Nrip2 (Nuclear receptor interacting protein 2) in Rattus norvegicus

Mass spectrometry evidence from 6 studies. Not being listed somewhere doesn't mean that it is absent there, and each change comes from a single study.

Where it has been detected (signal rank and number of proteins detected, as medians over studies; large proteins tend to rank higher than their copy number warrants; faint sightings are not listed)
- cerebellar white matter — #3100 of 4900 (1 study)
- frontal cortex — #3400 of 5800 (2 studies, 2800 to 3900)
- spinal cord — #4100 of 7100 (1 study)
- neurointermediate lobe of pituitary — #5100 of 7800 (1 study)

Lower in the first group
- 24 h after oleic acid vs before treatment [lung tissue of rats]: 1.6× (n=3)